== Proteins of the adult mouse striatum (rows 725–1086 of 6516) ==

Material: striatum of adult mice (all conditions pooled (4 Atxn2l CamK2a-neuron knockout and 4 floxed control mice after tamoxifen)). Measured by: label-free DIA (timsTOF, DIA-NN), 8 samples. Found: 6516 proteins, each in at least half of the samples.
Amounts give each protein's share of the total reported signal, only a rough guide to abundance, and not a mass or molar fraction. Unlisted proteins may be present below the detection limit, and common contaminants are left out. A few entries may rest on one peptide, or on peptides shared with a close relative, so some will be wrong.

RAP1GAP: 0.028%; BPNT1: 0.028%; PLEC: 0.028%; RPL12: 0.028%; SFPQ: 0.028%; FLOT2: 0.028%; FUS: 0.028%; DLG3: 0.028%; DDX1: 0.028%; FARSA: 0.028%; TST: 0.028%; USP5: 0.028%; EPS15L1: 0.028%; RCN2: 0.028%; GMFB: 0.028%; PSMB1: 0.028%; HGS: 0.028%; SAMM50: 0.028%.
AHCYL2: 0.028%; PDCD6IP: 0.028%; SRCIN1: 0.028%; PRMT1: 0.028%; RPL22: 0.028%; PIP5K1C: 0.027%; RPL11: 0.027%; RPS16: 0.027%; CRYAB: 0.027%; PTPRZ1: 0.027%; HSPA4L: 0.027%; COPS6: 0.027%; PFKL: 0.027%; PDE10A: 0.027%; NPTN: 0.027%; NPM1: 0.027%; THEM4: 0.027%; NECAP1: 0.027%.
RPL35A: 0.027%; DCLK2: 0.027%; PSMB7: 0.027%; NCAM2: 0.027%; GNAS: 0.027%; RAB21: 0.027%; ATP5PD: 0.027%; SCAMP1: 0.027%; RNF214: 0.026%; PHPT1: 0.026%; MAP2K4: 0.026%; FAHD2B: 0.026%; COPS4: 0.026%; RPS25: 0.026%; ARHGAP1: 0.026%; CD47: 0.026%; VARS1: 0.026%; PHACTR1: 0.026%.
KIF5C: 0.026%; TPT1: 0.026%; IVD: 0.026%; AHSA1: 0.026%; CSNK2B: 0.026%; ME1: 0.026%; PPP1CC: 0.026%; KLC1: 0.026%; CASK: 0.026%; ELAVL1: 0.026%; CCDC50: 0.026%; MYH9: 0.026%; RASAL1: 0.025%; SYT2: 0.025%; BPHL: 0.025%; INPP1: 0.025%; PSMC6: 0.025%; STAM: 0.025%.
LASP1: 0.025%; MAP1LC3A: 0.025%; FXR1: 0.025%; MYO18A: 0.025%; CMAS: 0.025%; AGK: 0.025%; ADAM22: 0.025%; TIMM9: 0.025%; GNB4: 0.025%; SNX6: 0.025%; LMNA: 0.025%; SNU13: 0.025%; UCHL3: 0.025%; IQSEC1: 0.025%; TPD52: 0.025%; TTC7B: 0.025%; HADHB: 0.025%; PDXK: 0.025%.
NTRK2: 0.025%; PEPD: 0.025%; GNG7: 0.025%; RAB5B: 0.025%; PALS2: 0.024%; RPL4: 0.024%; GJA1: 0.024%; GNB5: 0.024%; SLC12A2: 0.024%; EPDR1: 0.024%; PPM1H: 0.024%; UBR4: 0.024%; ANXA7: 0.024%; RAD23A: 0.024%; PRRT3: 0.024%; CACYBP: 0.024%; PSIP1: 0.024%; GDA: 0.024%.
CDH13: 0.024%; ANK3: 0.024%; NDUFS8: 0.024%; CNTNAP1: 0.024%; CTBP1: 0.024%; PCDH1: 0.024%; NFU1: 0.024%; TRIM28: 0.024%; HOMER1: 0.024%; AKR1B10: 0.024%; CYRIA: 0.024%; RPL13: 0.024%; CARHSP1: 0.024%; LUC7L2: 0.024%; FASN: 0.024%; KHSRP: 0.023%; PITPNB: 0.023%; PRKCD: 0.023%.
CNTNAP2: 0.023%; PGP: 0.023%; DARS1: 0.023%; FABP3: 0.023%; MAT2A: 0.023%; PDE2A: 0.023%; SH3BGRL3: 0.023%; VBP1: 0.023%; PSMD12: 0.023%; ATIC: 0.023%; DDX3X: 0.023%; EIF4A1: 0.023%; YKT6: 0.023%; RAB5C: 0.023%; DTNA: 0.023%; GAP43: 0.023%; PSMA2: 0.023%; AHI1: 0.023%.
LANCL2: 0.023%; REEP3: 0.023%, seen in 6 of 8; NDUFB8: 0.023%; PRMT5: 0.023%; DCTN4: 0.023%; SGIP1: 0.023%; GRM3: 0.023%; MAP4: 0.022%; KCNA1: 0.022%; RANBP1: 0.022%; ACAA2: 0.022%; MSN: 0.022%; PAICS: 0.022%; SNCB: 0.022%; LINGO1: 0.022%; PYGM: 0.022%; CYB5R3: 0.022%; NUTF2: 0.022%.
PGD: 0.022%; USP38: 0.022%; COX7C: 0.022%; INPP5A: 0.022%; NIPSNAP2: 0.022%; CAMK4: 0.022%; RPL24: 0.022%; NAA50: 0.022%; LCMT1: 0.022%; LIN7C: 0.022%; SNRPD2: 0.022%; SYT7: 0.022%; PREPL: 0.022%; RANGAP1: 0.022%; PPFIA3: 0.022%; NSFL1C: 0.022%; CORO2B: 0.022%; NARS1: 0.022%.
TRIM2: 0.022%; BLMH: 0.022%; CYC1: 0.022%; AIFM1: 0.022%; APP: 0.022%; HPCAL1: 0.022%; NHERF1: 0.022%; SNRPC: 0.021%; HSPA1L: 0.021%; SHANK3: 0.021%; FECH: 0.021%; SCN2A: 0.021%; ENSA: 0.021%; TRAF3: 0.021%; PRPSAP2: 0.021%; ATL1: 0.021%; GRIA2: 0.021%; UBQLN2: 0.021%.
ADAM23: 0.021%; MECP2: 0.021%; CNBP: 0.021%; NGEF: 0.021%; SGTA: 0.021%; HNRNPF: 0.021%; HDGF: 0.021%; PSMD11: 0.021%; EML5: 0.021%; OXR1: 0.021%; PSMC3: 0.021%; CIAPIN1: 0.021%; KCTD16: 0.021%; USP24: 0.021%; HPX: 0.021%; PSME1: 0.021%; DECR1: 0.021%; MAPK10: 0.021%.
TRIM9: 0.021%; GRIPAP1: 0.021%; G6PD: 0.021%; L1CAM: 0.021%; ASPSCR1: 0.021%; RPS5: 0.021%; NPTX1: 0.021%; ARRB1: 0.021%; LRP1: 0.021%; HSPA2: 0.021%; GMPS: 0.021%; HNRNPLL: 0.021%; RAP2B: 0.021%; MESD: 0.02%; SEPTIN6: 0.02%; CLDN11: 0.02%; HYOU1: 0.02%; PACS2: 0.02%.
CAPZA1: 0.02%; ACO1: 0.02%; GPS1: 0.02%; PSMD2: 0.02%; UBE2I: 0.02%; CHCHD3: 0.02%; PFDN4: 0.02%; EIF3J: 0.02%; DBNL: 0.02%; RDX: 0.02%; CSNK2A1: 0.02%; POR: 0.02%; ARPC1A: 0.02%; RPN2: 0.02%; RHEB: 0.02%; RIMS1: 0.02%; GNG5: 0.02%; AP3D1: 0.02%.
RPL37A: 0.02%; PSMD3: 0.02%; PSAP: 0.02%; CYLD: 0.02%; SLC7A14: 0.02%; DCUN1D1: 0.02%; SLC8A1: 0.02%; GLOD4: 0.019%; VPS45: 0.019%; NF1: 0.019%; KCNIP4: 0.019%; PFDN6: 0.019%; CRK: 0.019%; INPP4A: 0.019%; ACAT2: 0.019%; ANKS1B: 0.019%; ENOPH1: 0.019%; RELL2: 0.019%.
GDAP1: 0.019%; PSMB4: 0.019%; CSPG5: 0.019%; NUCB1: 0.019%; HSPA12B: 0.019%; CARTPT: 0.019%; RAP2A: 0.019%; CASKIN1: 0.019%; MINDY2: 0.019%; PPP6R2: 0.019%; TARDBP: 0.019%; PHB1: 0.019%; CENPV: 0.019%; CAMK1D: 0.019%; PDCD5: 0.019%; ESD: 0.019%; DCTN3: 0.019%; PPP5C: 0.019%.
PSMC4: 0.019%; PENK: 0.019%; AP1M1: 0.019%; EIF2S1: 0.019%; UBA3: 0.019%; DHX9: 0.019%; TPP2: 0.019%; CDV3: 0.019%; FAU: 0.019%; KIF5B: 0.019%; PABPC1: 0.019%; PSME2: 0.019%; U2AF2: 0.018%; STX6: 0.018%; RPL36: 0.018%; CAPRIN1: 0.018%; DLG2: 0.018%; SAFB: 0.018%.
LRPPRC: 0.018%; CSDE1: 0.018%; IST1: 0.018%; PPP2R5E: 0.018%; COPS7A: 0.018%; TMX4: 0.018%; PRPSAP1: 0.018%; ACSL6: 0.018%; MACF1: 0.018%; SIK3: 0.018%; PTPN5: 0.018%; ACADM: 0.018%; GMPR: 0.018%; PSMC1: 0.018%; EIF3D: 0.018%; FBXO2: 0.018%; TLN1: 0.018%; UBE2O: 0.018%.
FUBP1: 0.018%; ALDH1A1: 0.018%; LRRC57: 0.018%; EPN2: 0.018%; TPD52L2: 0.018%; MYEF2: 0.018%; WDR13: 0.018%; PRXL2B: 0.018%; SEC31A: 0.018%; ADD3: 0.018%; PRDX2: 0.018%; MAT2B: 0.018%; PSMB5: 0.018%; Family with sequence similarity 177 member A1 (fam177a1): 0.018%; ADGRL1: 0.018%; MADD: 0.018%; SOGA3: 0.018%; PDE1A: 0.018%.
ETF1: 0.018%; GSK3B: 0.018%; HADHA: 0.018%; STMN2: 0.018%; OLFM1: 0.018%; HARS1: 0.018%; MAPRE1: 0.017%; PRKAR1A: 0.017%; MRPL16: 0.017%, seen in 5 of 8; EIF4B: 0.017%; CLINT1: 0.017%; SBDS: 0.017%; OSBPL1A: 0.017%; MYO6: 0.017%; KIF1A: 0.017%; PHF5A: 0.017%; HK2: 0.017%, seen in 7 of 8; FSD1: 0.017%.
PCLO: 0.017%; APPL1: 0.017%.